**Homo sapiens Copper-transporting ATPase 1 (ATP7A) [Q04656] (entries 1 to 167 of 335)**

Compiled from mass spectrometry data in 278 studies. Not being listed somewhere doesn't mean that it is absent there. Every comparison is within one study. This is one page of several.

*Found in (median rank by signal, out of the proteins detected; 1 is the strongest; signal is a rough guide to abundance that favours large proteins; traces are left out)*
red blood cells [#280 of 550 (1 study)]
blood [#780 of 3400 (1 study)]
HCCLM3 cells [#1300 of 5800 (1 study)]
OMM2.3 cells [#1200 of 3300 (1 study)]
infected red blood cells (Plasmodium falciparum with Homo sapiens) [#890 of 1900 (1 study)]
EBC-1 cells [#1900 of 7100 (1 study)]
KM12SM cells [#1900 of 6700 (1 study)]
K029A cells [#2000 of 6600 (1 study)]
HFFF-TERT fibroblasts (Homo sapiens with Human betaherpesvirus 5) [#2300 of 7800 (1 study)]
NB1 cells [#2400 of 8300 (2 studies, 2100 to 2700)]
renal proximal tubular epithelial cells [#2100 of 6400 (1 study)]
renal proximal tubular epithelial cells (Homo sapiens with BK polyomavirus) [#2100 of 6400 (1 study)]
T cells [#2000 of 5400 (1 study)]
OVCAR-3 cells [#2600 of 8700 (2 studies, 2100 to 3100)]
skeletal muscle fibers [#1600 of 3200 (1 study)]
organotypic epidermis [#2300 of 6700 (1 study)]
bone marrow reticulocytes [#1200 of 1700 (1 study)]
D283 Med cells [#2800 of 9600 (1 study)]
KM12C cells [#2500 of 6800 (1 study)]
A549 cells (Homo sapiens with Influenza A virus) [#2900 of 8600 (3 studies, 2500 to 3000)]
choroid plexus organoids [#2400 of 6300 (1 study)]
HFFF-TERT fibroblasts (Homo sapiens with human cytomegalovirus) [#2600 of 7300 (1 study)]
UPMM3 cells [#1800 of 3200 (1 study)]
proximal tubular epithelial cells [#2500 of 6400 (1 study)]
SK-MEL-28 cells [#3300 of 11000 (1 study)]
A549 cells (Homo sapiens with Simian adenovirus Y25 with Severe acute respiratory syndrome coronavirus 2) [#2500 of 6400 (1 study)]
A549-ACE2 cells [#2600 of 6300 (1 study)]
UPMD2 cells [#1800 of 3200 (1 study)]
A549-ACE2 cells (Homo sapiens with Severe acute respiratory syndrome coronavirus 2) [#2600 of 6300 (1 study)]
A673 cells [#2700 of 6300 (1 study)]
BE(2)-C cells [#2900 of 7400 (1 study)]
UPMM2 cells [#1900 of 3000 (1 study)]
OMM2.5 cells [#2000 of 3400 (1 study)]
HEK293T cells [#3200 of 8100 (5 studies, 2300 to 6300)]
kidney tubular epithelial cells [#3500 of 9200 (1 study)]
OPM-2 cells [#3300 of 8100 (1 study)]
SH-SY5Y cells [#3200 of 7500 (9 studies, middle half 2300 to 3800)]
KBM-7 cells [#3200 of 7500 (1 study)]
iPSC-derived macrophages [#3200 of 7200 (2 studies, 2900 to 3400)]
lentoid bodies [#3500 of 8700 (1 study)]
ARPE-19 cells [#3400 of 8300 (1 study)]
HUVEC [#3300 of 7700 (2 studies, 3000 to 3700)]
HT-29 cells [#3700 of 9400 (2 studies, 3300 to 4100)]
SW620 cells [#3300 of 7300 (2 studies, 2000 to 4600)]
HAP1 cells [#3300 of 7200 (5 studies, 2200 to 5900)]
valve interstitial cells [#3400 of 7600 (1 study)]
LNCaP AI cells [#3200 of 6700 (1 study)]
BT-474 cells [#3400 of 7700 (2 studies, 3300 to 3500)]
pancreatic islets [#2700 of 4700 (1 study)]
LS180 cells [#4100 of 11000 (1 study)]
iPSC-derived microglia [#2800 of 5000 (2 studies, 1200 to 4400)]
heart left ventricle [#2900 of 5500 (1 study)]
Caco-2 cells [#3300 of 7100 (2 studies, 2000 to 4600)]
BT-549 cells [#3400 of 7200 (2 studies, 3100 to 3600)]
coronary artery smooth muscle cells [#2500 of 4000 (1 study)]
WM239A cells [#3400 of 7200 (1 study)]
MRC-5 cells [#3100 of 5900 (1 study)]
mammary xenograft tumor (Homo sapiens with Mus musculus) [#3600 of 8100 (1 study)]
GAMG cells [#3300 of 6600 (1 study)]
Calu-3 cells (Homo sapiens with Severe acute respiratory syndrome coronavirus 2) [#3500 of 7400 (3 studies, 2600 to 4500)]
iPSC-derived endothelial cells [#3300 of 6700 (1 study)]
left ventricle [#2500 of 3800 (1 study)]
Jurkat cells [#3800 of 8400 (2 studies, 3500 to 4100)]
MRC-5 cells (Homo sapiens with Simian adenovirus Y25 with Severe acute respiratory syndrome coronavirus 2) [#3200 of 5900 (1 study)]
THP-1 macrophages [#3300 of 6300 (2 studies, 2900 to 3700)]
HEK293 Flp-In cells [#3800 of 8400 (1 study)]
SUM159PT cells [#3100 of 5600 (1 study)]
breast tumor [#2900 of 4900 (1 study)]
MDA-MB-468 cells [#3800 of 8200 (2 studies, 3500 to 4100)]
JJN-3 cells [#4000 of 8400 (1 study)]
OV231 cells [#3700 of 7200 (1 study)]
esophagus [#3400 of 6000 (1 study)]
K562 cells [#3700 of 7100 (13 studies, middle half 2900 to 4300)]
fibroblasts (Homo sapiens with Human betaherpesvirus 5) [#3600 of 6900 (1 study)]
MEL202 R625G-DEG cells [#3900 of 7900 (1 study)]
Calu-3 cells [#3800 of 7400 (2 studies, 3100 to 4500)]
PANC-1 cells [#3900 of 7800 (3 studies, 3700 to 5700)]
THP-1 macrophages (Homo sapiens with Vaccinia virus) [#3800 of 7200 (1 study)]
Merkel cell carcinoma xenograft tumor (Homo sapiens with Mus musculus) [#4600 of 11000 (1 study)]
KCNR cells [#4200 of 8700 (1 study)]
SW480 cells [#3900 of 7400 (2 studies, 2800 to 4900)]
Ewing sarcoma cells [#3800 of 7300 (1 study)]
MDA-MB-231 cells [#4400 of 9300 (3 studies, 3900 to 6000)]
KM12L4a cells [#3400 of 5600 (1 study)]
iPSC-derived retinal pigment epithelium [#4000 of 7600 (1 study)]
A549-hACE2 cells (Homo sapiens with Severe acute respiratory syndrome coronavirus 2) [#3800 of 6700 (1 study)]
hepatocytes [#3300 of 5200 (1 study)]
A549-hACE2 cells [#3800 of 6700 (1 study)]
A549 cells (Homo sapiens with Human adenovirus C serotype 5) [#3500 of 5600 (1 study)]
iPSC-derived cardioids [#3200 of 4600 (1 study)]
dermal fibroblasts [#4000 of 7200 (2 studies, 3900 to 4000)]
kidney tubules [#3300 of 5000 (1 study)]
dermal microvascular endothelial cells [#3800 of 6500 (1 study)]
SK-MEL-2 cells [#4300 of 8000 (1 study)]
cultured adipocytes [#3700 of 6000 (1 study)]
kidney [#3800 of 6400 (1 study)]
cardiac organoids [#3900 of 6600 (1 study)]
craniopharyngioma [#3500 of 5300 (1 study)]
pericytes [#3900 of 6500 (1 study)]
Hs 578T cells [#3700 of 5800 (1 study)]
osteoblasts [#4100 of 7100 (1 study)]
A549 cells [#4300 of 7700 (12 studies, middle half 2600 to 4800)]
synovial membrane [#4100 of 7000 (1 study)]
mesenchymal stem cells [#4200 of 7500 (1 study)]
pericytes (Homo sapiens with Severe acute respiratory syndrome coronavirus 2) [#3900 of 6500 (1 study)]
HEK293 cells [#4300 of 7700 (11 studies, middle half 3700 to 5300)]
astrocytes (Homo sapiens with Human immunodeficiency virus 1 with Severe acute respiratory syndrome coronavirus 2) [#3700 of 5600 (1 study)]
BT-20 cells [#4500 of 8100 (1 study)]
astrocytes (Homo sapiens with Severe acute respiratory syndrome coronavirus 2) [#3700 of 5600 (1 study)]
astrocytes [#3700 of 5600 (1 study)]
midbrain organoids [#4000 of 6300 (1 study)]
pericytes (Homo sapiens with Human immunodeficiency virus 1 with Severe acute respiratory syndrome coronavirus 2) [#4000 of 6500 (1 study)]
Ewing sarcoma xenograft tumors (Homo sapiens with Mus musculus) [#3700 of 5600 (1 study)]
NCI-H929 cells [#4700 of 8500 (1 study)]
Huh7 cells [#5300 of 11000 (1 study)]
microglia [#4300 of 7200 (1 study)]
bone marrow plasma cells [#3900 of 5900 (1 study)]
glioblastoma cells [#4700 of 8700 (2 studies, 4600 to 4800)]
SK-N-BE(2) cells [#4100 of 6600 (2 studies, 3500 to 4700)]
U2OS cells [#4500 of 7800 (6 studies, 2200 to 5200)]
bone marrow mesenchymal stem cells [#4300 of 7100 (1 study)]
hepatic stellate cells [#4100 of 6400 (1 study)]
VCaP cells [#4300 of 7100 (1 study)]
HFFF2 cells (Homo sapiens with Human betaherpesvirus 5) [#4200 of 6800 (1 study)]
N/TERT-1 keratinocytes [#4200 of 6900 (1 study)]
NALM-6 cells [#4600 of 8100 (1 study)]
MAST109 cells [#4800 of 8700 (1 study)]
intestinal epithelial cell monolayers [#3800 of 5500 (1 study)]
melanoma cells [#4400 of 7400 (1 study)]
TIG-3 cells [#4200 of 6700 (1 study)]
cervical squamous cell carcinoma cells [#4100 of 6300 (1 study)]
H1299 cells [#4500 of 7500 (2 studies, 3600 to 5400)]
MM.1S cells [#4300 of 7000 (3 studies, 3300 to 4600)]
Mast97 cells [#4900 of 8700 (1 study)]
SK-N-BE(2) cells (Homo sapiens with Human alphaherpesvirus 3) [#3900 of 5600 (1 study)]
pancreas [#4100 of 6200 (1 study)]
skin organoid epidermis [#4400 of 7100 (1 study)]
1321N1 cells [#5500 of 11000 (1 study)]
HCT116 cells [#5500 of 11000 (1 study)]
osteosarcoma cells [#4400 of 7100 (1 study)]
LNCaP cells [#4600 of 7600 (2 studies, 3800 to 5400)]
induced neurons [#4800 of 8100 (2 studies, 4400 to 5200)]
fibroblasts [#4500 of 7000 (2 studies, 4100 to 4800)]
A-498 cells [#4600 of 7400 (1 study)]
MCF7 cells [#4600 of 7300 (4 studies, 3500 to 5000)]
Flp-In T-REx 293 cells [#4900 of 8300 (1 study)]
Caco-2 cells (Homo sapiens with Severe acute respiratory syndrome coronavirus 2) [#4600 of 7400 (1 study)]
iPSC-derived astrocytes [#4500 of 6900 (2 studies, 4200 to 4700)]
intestinal organoid monolayers (Homo sapiens with microbial community) [#4300 of 6300 (1 study)]
cancer-associated fibroblasts [#4400 of 6700 (2 studies, 4300 to 4500)]
H441 cells [#4700 of 7600 (1 study)]
giant cell tumor of bone cells [#4500 of 7000 (1 study)]
KYSE-270 cells [#4900 of 8300 (1 study)]
IMR-90 cells [#4700 of 7500 (1 study)]
1BR3-hTERT cells [#4700 of 7400 (1 study)]
T-ALL cells [#4700 of 7500 (1 study)]
thoracic aorta [#4600 of 6800 (1 study)]
HFFF2 cells [#4500 of 6700 (1 study)]
fibroblasts (Homo sapiens with Murine respirovirus) [#4800 of 7300 (1 study)]
cultured cancer cells [#5100 of 8300 (1 study)]
prostate cancer organoids [#4800 of 7100 (1 study)]
prefrontal cortex [#5200 of 8500 (1 study)]
Ishikawa cells [#4700 of 6800 (1 study)]
CD4+ T cells [#5000 of 7700 (2 studies, 4900 to 5100)]
22Rv1 cells [#4900 of 7300 (1 study)]
kidney tubulointerstitium [#4700 of 6800 (1 study)]
articular chondrocytes [#4900 of 7200 (1 study)]